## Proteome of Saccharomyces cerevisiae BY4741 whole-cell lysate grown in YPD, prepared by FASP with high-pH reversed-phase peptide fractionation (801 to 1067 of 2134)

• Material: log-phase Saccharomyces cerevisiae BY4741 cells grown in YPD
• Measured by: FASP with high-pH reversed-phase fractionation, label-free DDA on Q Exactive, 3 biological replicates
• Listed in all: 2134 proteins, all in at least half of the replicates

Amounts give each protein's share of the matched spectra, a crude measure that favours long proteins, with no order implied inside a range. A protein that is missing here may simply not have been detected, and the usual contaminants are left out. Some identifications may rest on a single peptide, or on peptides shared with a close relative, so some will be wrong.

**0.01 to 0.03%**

| Gene name | Protein id | Protein name |
| --- | --- | --- |
| AAP1 | P37898 | Alanine/arginine aminopeptidase |
| ABP140 | Q08641 | tRNA(Thr) (cytosine(32)-N(3))-methyltransferase |
| ACC1 | Q00955 | Acetyl-CoA carboxylase |
| ACO2 | P39533 | Homocitrate dehydratase, mitochondrial |
| ADE8 | P04161 | Phosphoribosylglycinamide formyltransferase |
| AGX1 | P43567 | Alanine--glyoxylate aminotransferase 1 |
| AKL1 | P38080 | Serine/threonine-protein kinase AKL1 |
| AMD1 | P15274 | AMP deaminase |
| ARC19 | P33204 | Actin-related protein 2/3 complex subunit 4 |
| ARD1 | P07347 | N-terminal acetyltransferase A complex catalytic subunit ARD1 |
| ARG7 | Q04728 | Arginine biosynthesis bifunctional protein ArgJ, mitochondrial |
| ARO7 | P32178 | Chorismate mutase |
| ARO9 | P38840 | Aromatic amino acid aminotransferase 2 |
| ARP4 | P80428 | Actin-related protein 4 |
| ATG42 | P38109 | Vacuolar serine-type carboxypeptidase ATG42 |
| BFR2 | Q06631 | Protein BFR2 |
| BUD6 | P41697 | Bud site selection protein 6 |
| BZZ1 | P38822 | Protein BZZ1 |
| CAT2 | P32796 | Carnitine O-acetyltransferase, mitochondrial |
| CBF1 | P17106 | Centromere-binding protein 1 |
| CBP3 | P21560 | Protein CBP3, mitochondrial |
| CCA1 | P21269 | CCA tRNA nucleotidyltransferase, mitochondrial |
| CDC11 | P32458 | Cell division control protein 11 |
| CET1 | O13297 | mRNA-capping enzyme subunit beta |
| CKB1 | P43639 | Casein kinase II subunit beta |
| CKB2 | P38930 | Casein kinase II subunit beta' |
| CMK1 | P27466 | Calcium/calmodulin-dependent protein kinase I |
| CMP2 | P14747 | Serine/threonine-protein phosphatase 2B catalytic subunit A2 |
| COG8 | Q04632 | Conserved oligomeric Golgi complex subunit 8 |
| COX5A | P00424 | Cytochrome c oxidase subunit 5A, mitochondrial |
| CTR1 | P49573 | Copper transport protein CTR1 |
| CTT1 | P06115 | Catalase T |
| CUE1 | P38428 | Coupling of ubiquitin conjugation to ER degradation protein 1 |
| DID2 | P69771 | Vacuolar protein-sorting-associated protein 46 |
| DJP1 | P40564 | DnaJ-like protein 1 |
| DPL1 | Q05567 | Sphingosine-1-phosphate lyase |
| DST1 | P07273 | Transcription elongation factor S-II |
| DUT1 | P33317 | Deoxyuridine 5'-triphosphate nucleotidohydrolase |
| EBP2 | P36049 | rRNA-processing protein EBP2 |
| EMP47 | P43555 | Protein EMP47 |
| ENP1 | P38333 | Essential nuclear protein 1 |
| ERG1 | P32476 | Squalene epoxidase ERG1 |
| ERG12 | P07277 | Mevalonate kinase |
| ERG26 | P53199 | Sterol-4-alpha-carboxylate 3-dehydrogenase ERG26, decarboxylating |
| ERV46 | P39727 | ER-derived vesicles protein ERV46 |
| ESC1 | Q03661 | Silent chromatin protein ESC1 |
| ESS1 | P22696 | Peptidyl-prolyl cis-trans isomerase ESS1 |
| EXG1 | P23776 | Glucan 1,3-beta-glucosidase I/II |
| FMP52 | P40008 | Protein FMP52, mitochondrial |
| FOL2 | P51601 | GTP cyclohydrolase 1 |
| FPR2 | P32472 | Peptidyl-prolyl cis-trans isomerase FPR2 |
| GAD1 | Q04792 | Glutamate decarboxylase |
| GAS3 | Q03655 | Probable 1,3-beta-glucanosyltransferase GAS3 |
| GBP2 | P25555 | Serine/arginine (SR)-type shuttling mRNA binding protein GBP2 |
| GCN1 | P33892 | eIF-2-alpha kinase activator GCN1 |
| GCV2 | P49095 | Glycine dehydrogenase (decarboxylating), mitochondrial |
| GFA1 | P14742 | Glutamine--fructose-6-phosphate aminotransferase [isomerizing] |
| GGA1 | Q06336 | ADP-ribosylation factor-binding protein GGA1 |
| GIS2 | P53849 | Zinc finger protein GIS2 |
| GPG1 | P53130 | Heterotrimeric G protein gamma subunit GPG1 |
| GPI17 | Q04080 | GPI transamidase component GPI17 |
| GPM2 | Q12008 | Phosphoglycerate mutase 2 |
| GPX2 | P38143 | Glutathione peroxidase-like peroxiredoxin 2 |
| GRH1 | Q04410 | GRASP65 homolog protein 1 |
| GRS2 | Q06817 | Glycine--tRNA ligase 2 |
| GRX2 | P17695 | Glutaredoxin-2 |
| GYP5 | Q12344 | GTPase-activating protein GYP5 |
| HBN1 | Q96VH4 | Putative nitroreductase HBN1 |
| HBS1 | P32769 | Elongation factor 1 alpha-like protein |
| HCH1 | P53834 | Hsp90 co-chaperone HCH1 |
| HEM1 | P09950 | 5-aminolevulinate synthase, mitochondrial |
| HEM12 | P32347 | Uroporphyrinogen decarboxylase |
| HEM3 | P28789 | Porphobilinogen deaminase |
| HIS5 | P07172 | Histidinol-phosphate aminotransferase |
| HMO1 | Q03973 | High mobility group protein 1 |
| HMT1 | P38074 | Protein arginine N-methyltransferase 1 |
| HRK1 | Q08732 | Serine/threonine-protein kinase HRK1 |
| HSE1 | P38753 | Class E vacuolar protein-sorting machinery protein HSE1 |
| HTZ1 | Q12692 | Histone H2A.Z |
| IDI1 | P15496 | Isopentenyl-diphosphate delta-isomerase |
| ISN1 | Q99312 | IMP-specific 5'-nucleotidase 1 |
| IVY1 | Q04934 | Protein IVY1 |
| KTR1 | P27810 | Alpha-1,2 mannosyltransferase KTR1 |
| LAP2 | Q10740 | Leucine aminopeptidase 2 |
| LEC1 | Q06839 | PX domain-containing protein LEC1 |
| LEO1 | P38439 | RNA polymerase-associated protein LEO1 |
| LHS1 | P36016 | Heat shock protein 70 homolog LHS1 |
| LSB3 | P43603 | LAS seventeen-binding protein 3 |
| LSG1 | P53145 | Large subunit GTPase 1 |
| LSM5 | P40089 | LSM complex subunit LSM5 |
| LSM6 | Q06406 | LSM complex subunit LSM6 |
| MAS1 | P10507 | Mitochondrial-processing peptidase subunit beta |
| MAS2 | P11914 | Mitochondrial-processing peptidase subunit alpha |
| MCM4 | P30665 | DNA replication licensing factor MCM4 |
| MCM6 | P53091 | DNA replication licensing factor MCM6 |
| MDG1 | P53885 | Signal transduction protein MDG1 |
| MDJ1 | P35191 | DnaJ homolog 1, mitochondrial |
| MDY2 | Q12285 | Ubiquitin-like protein MDY2 |
| MET22 | P32179 | 3'(2'),5'-bisphosphate nucleotidase |
| MIA40 | P36046 | Mitochondrial intermembrane space import and assembly protein 40 |
| MNN9 | P39107 | Mannan polymerase complexes subunit MNN9 |
| MRN1 | Q08925 | RNA-binding protein MRN1 |
| MSP1 | P28737 | Outer mitochondrial transmembrane helix translocase |
| MTR4 | P47047 | ATP-dependent RNA helicase DOB1 |
| MVP1 | P40959 | Sorting nexin MVP1 |
| MXR1 | P40029 | Peptide methionine sulfoxide reductase |
| NAT5 | Q08689 | N-alpha-acetyltransferase NAT5 |
| NDI1 | P32340 | Rotenone-insensitive NADH-ubiquinone oxidoreductase, mitochondrial |
| NHP2 | P32495 | H/ACA ribonucleoprotein complex subunit NHP2 |
| NOC2 | P39744 | Nucleolar complex protein 2 |
| NOP13 | P53883 | Nucleolar protein 13 |
| NOP58 | Q12499 | Nucleolar protein 58 |
| NOT5 | Q12514 | General negative regulator of transcription subunit 5 |
| NPL6 | P32832 | Chromatin structure-remodeling complex subunit RSC7 |
| NUM1 | Q00402 | Nuclear migration protein NUM1 |
| NUP2 | P32499 | Nucleoporin NUP2 |
| NUP85 | P46673 | Nucleoporin NUP85 |
| PAF1 | P38351 | RNA polymerase II-associated protein 1 |
| PAT1 | P25644 | Deadenylation-dependent mRNA-decapping factor PAT1 |
| PCM1 | P38628 | Phosphoacetylglucosamine mutase |
| PGA2 | P53903 | Processing of GAS1 and ALP protein 2 |
| PGA3 | Q12746 | Plasma membrane-associated coenzyme Q6 reductase PGA3 |
| PIN4 | P34217 | RNA-binding protein PIN4 |
| PIR3 | Q03180 | Cell wall mannoprotein PIR3 |
| PNP1 | Q05788 | Purine nucleoside phosphorylase |
| PPN1 | Q04119 | Endopolyphosphatase |
| PPZ1 | P26570 | Serine/threonine-protein phosphatase PP-Z1 |
| PRE2 | P30656 | Proteasome subunit beta type-5 |
| PRS2 | P38620 | Ribose-phosphate pyrophosphokinase 2 |
| PRS3 | P38689 | Ribose-phosphate pyrophosphokinase 3 |
| PSR1 | Q07800 | Phosphatase PSR1 |
| PSY4 | P38193 | Serine/threonine-protein phosphatase 4 regulatory subunit 2 |
| PTC2 | P39966 | Protein phosphatase 2C homolog 2 |
| PUS1 | Q12211 | tRNA pseudouridine synthase 1 |
| PYK2 | P52489 | Pyruvate kinase 2 |
| QNS1 | P38795 | Glutamine-dependent NAD(+) synthetase |
| RAS1 | P01119 | Ras-like protein 1 |
| RCK2 | P38623 | Serine/threonine-protein kinase RCK2 |
| RFC2 | P40348 | Replication factor C subunit 2 |
| RFC4 | P40339 | Replication factor C subunit 4 |
| RGI1 | P40043 | Respiratory growth induced protein 1 |
| RHO3 | Q00245 | GTP-binding protein RHO3 |
| RIB1 | P38066 | GTP cyclohydrolase-2 |
| RIB5 | P38145 | Riboflavin synthase |
| RIX1 | P38883 | Pre-rRNA-processing protein RIX1 |
| RIX7 | Q07844 | Ribosome biogenesis ATPase RIX7 |
| RPA49 | Q01080 | DNA-directed RNA polymerase I subunit RPA49 |
| RPB8 | P20436 | DNA-directed RNA polymerases I, II, and III subunit RPABC3 |
| RPE1 | P46969 | Ribulose-phosphate 3-epimerase |
| RPF2 | P36160 | Ribosome biogenesis protein RPF2 |
| RPL15B | P54780 | Large ribosomal subunit protein eL15B |
| RPL27B | P0C2H7 | Large ribosomal subunit protein eL27B |
| RPL32 | P38061 | Large ribosomal subunit protein eL32 |
| RPL37A | P49166 | Large ribosomal subunit protein eL37A |
| RPL6A | Q02326 | Large ribosomal subunit protein eL6A |
| RPL6B | P05739 | Large ribosomal subunit protein eL6B |
| RPN13 | O13563 | 26S proteasome regulatory subunit RPN13 |
| RPN5 | Q12250 | 26S proteasome regulatory subunit RPN5 |
| RPP2A | P05319 | Large ribosomal subunit protein P2A |
| RQC1 | Q05468 | Ribosome quality control complex subunit 1 |
| RRB1 | Q04225 | Ribosome assembly protein RRB1 |
| RRP3 | P38712 | ATP-dependent rRNA helicase RRP3 |
| RRP4 | P38792 | Exosome complex component RRP4 |
| RSM24 | Q03976 | Small ribosomal subunit protein mS35 |
| RTS1 | P38903 | Serine/threonine-protein phosphatase 2A 56 kDa regulatory subunit delta isoform |
| RUP1 | Q12242 | UBA domain-containing protein RUP1 |
| RVS167 | P39743 | Reduced viability upon starvation protein 167 |
| SAS10 | Q12136 | Something about silencing protein 10 |
| SCD6 | P45978 | Protein SCD6 |
| SDS23 | P53172 | Protein SDS23 |
| SEC28 | P40509 | Coatomer subunit epsilon |
| SEC7 | P11075 | ADP-ribosylation factor guanine nucleotide-exchange factor SEC7 |
| SEC9 | P40357 | Protein transport protein SEC9 |
| SER33 | P40510 | D-3-phosphoglycerate dehydrogenase 2 |
| SFM1 | Q12314 | Protein arginine N-methyltransferase SFM1 |
| SHE2 | P36068 | SWI5-dependent HO expression protein 2 |
| SHS1 | Q07657 | Seventh homolog of septin 1 |
| SIS2 | P36024 | Phosphopantothenoylcysteine decarboxylase subunit SIS2 |
| SLA1 | P32790 | Actin cytoskeleton-regulatory complex protein SLA1 |
| SLA2 | P33338 | Protein SLA2 |
| SLF1 | Q12034 | Protein SLF1 |
| SLM1 | P40485 | Phosphatidylinositol 4,5-bisphosphate-binding protein SLM1 |
| SLY1 | P22213 | Protein SLY1 |
| SNF4 | P12904 | 5'-AMP-activated protein kinase subunit gamma |
| SNX4 | P47057 | Sorting nexin-4 |
| SOL1 | P50278 | 6-phosphogluconolactonase-like protein 1 |
| SOL4 | P53315 | 6-phosphogluconolactonase 4 |
| SPT16 | P32558 | FACT complex subunit SPT16 |
| SRP68 | P38687 | Signal recognition particle subunit SRP68 |
| SSD1 | P24276 | Protein SSD1 |
| SSO1 | P32867 | Protein SSO1 |
| SSO2 | P39926 | Protein SSO2 |
| SSQ1 | Q05931 | Iron-sulfur cluster biogenesis chaperone, mitochondrial |
| STE20 | Q03497 | Serine/threonine-protein kinase STE20 |
| STO1 | P34160 | Nuclear cap-binding protein complex subunit 1 |
| SUB1 | P54000 | RNA polymerase II transcriptional coactivator SUB1 |
| SWA2 | Q06677 | Auxilin-like clathrin uncoating factor SWA2 |
| TAF12 | Q03761 | SAGA complex/transcription factor TFIID complex subunit TAF12 |
| TAF6 | P53040 | SAGA complex/transcription factor TFIID complex subunit TAF6 |
| TAN1 | P53072 | tRNA acetyltransferase TAN1 |
| TCB3 | Q03640 | Tricalbin-3 |
| TDA10 | P42938 | Probable ATP-dependent kinase TDA10 |
| TFG1 | P41895 | Transcription initiation factor IIF subunit alpha |
| TIM23 | P32897 | Mitochondrial import inner membrane translocase subunit TIM23 |
| TMA108 | P40462 | Protein TMA108 |
| TMA22 | P47089 | Translation machinery-associated protein 22 |
| TOA2 | P32774 | Transcription initiation factor IIA subunit 2 |
| TPA1 | P40032 | Prolyl 3,4-dihydroxylase TPA1 |
| TRM8 | Q12009 | tRNA (guanine-N(7)-)-methyltransferase |
| TSA2 | Q04120 | Peroxiredoxin TSA2 |
| TUP1 | P16649 | General transcriptional corepressor TUP1 |
| UBA2 | P52488 | Ubiquitin-activating enzyme E1-like |
| UBC1 | P21734 | Ubiquitin-conjugating enzyme E2 1 |
| UBP1 | P25037 | Ubiquitin carboxyl-terminal hydrolase 1 |
| USO1 | P25386 | Intracellular protein transport protein USO1 |
| VAN1 | P23642 | Mannan polymerase I complex VAN1 subunit |
| VHS2 | P40463 | Protein VHS2 |
| VMA10 | P48836 | V-type proton ATPase subunit G |
| XPT1 | P47165 | Xanthine phosphoribosyltransferase 1 |
| YBL036C | P38197 | Pyridoxal phosphate homeostasis protein |
| YDR391C | Q04170 | Uncharacterized protein YDR391C |
| YER134C | P40081 | Putative magnesium-dependent phosphatase YER134C |
| YFR016C | P43597 | Uncharacterized protein YFR016C |
| YGR111W | P53265 | Uncharacterized protein YGR111W |
| YJU3 | P28321 | Monoglyceride lipase |
| YME1 | P32795 | Mitochondrial inner membrane i-AAA protease supercomplex subunit YME1 |
| YML079W | Q03629 | Uncharacterized protein YML079W |
| YMR178W | Q03219 | Uncharacterized protein YMR178W |
| YMR196W | Q04336 | Uncharacterized protein YMR196W |
| YNL108C | P53929 | Uncharacterized protein YNL108C |
| YPR127W | Q06494 | Putative pyridoxal reductase |
| YPT1 | P01123 | GTP-binding protein YPT1 |
| YPT32 | P51996 | GTP-binding protein YPT32/YPT11 |
| YSA1 | Q01976 | ADP-ribose pyrophosphatase |
| YTA12 | P40341 | Mitochondrial inner membrane m-AAA protease component YTA12 |

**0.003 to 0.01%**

| Gene | Accession | Protein name |
| --- | --- | --- |
| AIM24 | P47127 | Altered inheritance of mitochondria protein 24, mitochondrial |
| AMS1 | P22855 | Alpha-mannosidase |
| ATP15 | P21306 | ATP synthase subunit epsilon, mitochondrial |
| BDH1 | P39714 | (R,R)-butanediol dehydrogenase |
| CKI1 | P20485 | Choline kinase |
| COQ4 | O13525 | Ubiquinone biosynthesis protein COQ4, mitochondrial |
| COX2 | P00410 | Cytochrome c oxidase subunit 2 |
| DCP2 | P53550 | m7GpppN-mRNA hydrolase |
| EMP70 | P32802 | Transmembrane 9 superfamily member 1 |
| GOS1 | P38736 | Golgi SNAP receptor complex member 1 |
| GRX4 | P32642 | Monothiol glutaredoxin-4 |
| HHT1 | P61830 | Histone H3 |
| HNT1 | Q04344 | Adenosine 5'-monophosphoramidase HNT1 |
| NOP12 | Q08208 | Nucleolar protein 12 |
| OST1 | P41543 | Dolichyl-diphosphooligosaccharide--protein glycosyltransferase subunit 1 |
| PAN6 | P40459 | Pantoate--beta-alanine ligase |
| PIR1 | Q03178 | Cell wall mannoprotein PIR1 |
| PLP2 | Q12017 | Phosducin-like protein 2 |
| REB1 | P21538 | DNA-binding protein REB1 |
| REE1 | P40893 | Regulation of enolase protein 1 |
| RPN7 | Q06103 | 26S proteasome regulatory subunit RPN7 |
| RPP1B | P10622 | Large ribosomal subunit protein P1B |
| YCH1 | P42937 | CDC25-like phosphatase YCH1 |
| YGR118W | YGR118W | RPS23A, Ribosomal protein 28 (rp28) of the small (40S) ribosomal subunit |
| YIP3 | P53633 | Prenylated Rab acceptor 1 |
| YMR027W | Q04371 | Damage-control phosphatase YMR027W |
| YMR31 | P19955 | Alpha-ketoglutarate dehydrogenase subunit 4, mitochondrial |
| YOL098C | Q12496 | Uncharacterized protein YOL098C |
| YOR131C | Q12486 | Uncharacterized hydrolase YOR131C |
| YPD1 | Q07688 | Phosphorelay intermediate protein YPD1 |
| YRB2 | P40517 | Ran-specific GTPase-activating protein 2 |
| YVH1 | Q02256 | Tyrosine-protein phosphatase YVH1 |